Title: Microsomal glutathione S-transferase 1 (mgst1.2), Danio rerio [B0R1E9]

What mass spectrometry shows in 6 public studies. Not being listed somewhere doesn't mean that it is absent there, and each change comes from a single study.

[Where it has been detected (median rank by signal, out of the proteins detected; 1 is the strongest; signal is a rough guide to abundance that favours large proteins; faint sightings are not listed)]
- liver | rank 190 of 3000 (2 studies, 27 to 350)
- larval trunk | rank 1700 of 5700 (1 study)
- atrium | rank 1700 of 5300 (1 study)
- ventricle | rank 2800 of 5000 (1 study)
- PAC2 cells | rank 4200 of 6400 (1 study)

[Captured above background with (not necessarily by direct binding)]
- BONCAT (DBCO-agarose click) pull-downs from whole zebrafish larvae | AHA-labeled (4 mM, 48 h) vs unlabeled control | 6.6x (n=3)